## Drosophila melanogaster IMPPP Immune-induced peptides [Q8ML70]

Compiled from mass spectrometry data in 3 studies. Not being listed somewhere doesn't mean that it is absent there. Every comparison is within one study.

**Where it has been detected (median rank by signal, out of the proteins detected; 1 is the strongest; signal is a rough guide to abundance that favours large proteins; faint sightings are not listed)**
head [rank 1300 of 5100 (2 studies, 310 to 2400)]

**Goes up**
POLγ exonuclease-deficient mtDNA mutator vs tamas wild-type control — fat body of third instar Drosophila melanogaster larvae — 12× (n=4)
POLγ exonuclease-deficient mtDNA mutator vs tamas wild-type control — whole third instar Drosophila melanogaster larvae — 12× (n=4)

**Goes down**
heterozygous atg2 mutation vs mtDNA mutator alone — whole third instar Drosophila melanogaster larvae — 5.6× (n=4)